# Proteins co-immunoprecipitated with HA-tagged AP4 epsilon from Toxoplasma gondii tachyzoites

Adaptor protein complex 4 (AP4) is a four-subunit vesicle adaptor that sorts cargo at the trans-Golgi. In Toxoplasma gondii it works with tepsin (TgTEP), a distant relative of the metazoan accessory protein, to send material to the plant-like vacuole. The epsilon subunit of AP4 was tagged with 3xHA in RH tachyzoites and pulled down with anti-HA antibodies on protein G beads. The comparison is against beads incubated with lysate but no antibody.

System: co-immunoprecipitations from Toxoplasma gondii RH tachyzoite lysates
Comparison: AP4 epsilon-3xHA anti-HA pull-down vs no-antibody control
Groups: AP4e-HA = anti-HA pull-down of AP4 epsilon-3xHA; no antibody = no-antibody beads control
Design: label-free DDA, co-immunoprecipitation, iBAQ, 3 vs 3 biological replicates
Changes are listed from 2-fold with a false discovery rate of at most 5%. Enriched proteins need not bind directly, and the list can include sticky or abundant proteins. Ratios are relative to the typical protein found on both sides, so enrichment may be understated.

Of 489 proteins tested, 4 were enriched.

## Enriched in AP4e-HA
symbol	name	factor	same direction in
TGME49_266280	HEAT repeat-containing protein	260x	3/3
TGME49_301410	ENTH domain-containing protein	88x	3/3
TGME49_207390	Coatomer protein complex, gamma sub-unit, putative	64x	3/3

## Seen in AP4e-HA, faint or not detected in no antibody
gene	name	replicates detected
TGME49_240220	REJ domain-containing protein	3/3

The ENTH-domain protein TGME49_301410 is TgTEP itself, so its strong co-purification supports a physical association between AP4 and tepsin. The HEAT-repeat protein and the protein annotated as a coatomer gamma subunit share the repeat architecture typical of large adaptor and coat subunits.